== PC O-16:1_20:5 ==

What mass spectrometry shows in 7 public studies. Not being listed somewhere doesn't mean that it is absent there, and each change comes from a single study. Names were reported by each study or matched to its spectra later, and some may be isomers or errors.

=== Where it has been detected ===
* right ventricle (Ovis aries) | 2 studies
* skeletal muscle (Danio rerio) | 1 study
* MIA PaCa-2 cells (Homo sapiens) | 1 study
* adrenal gland (Mus musculus) | 1 study
* brown adipose tissue (Mus musculus) | 1 study
* kidney (Mus musculus) | 1 study
* small intestine (Mus musculus) | 1 study
* liver (Mus musculus) | 1 study
* optic tectum (Xenopus laevis) | 1 study

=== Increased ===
* Fads2 knockout vs wild type, in brown adipose tissue of 8-10 week old male C57BL/6J mice: 2.4× (n=3)
* Fads2 knockout vs wild type, in kidney of 8-10 week old male C57BL/6J mice: 1.5× (n=3)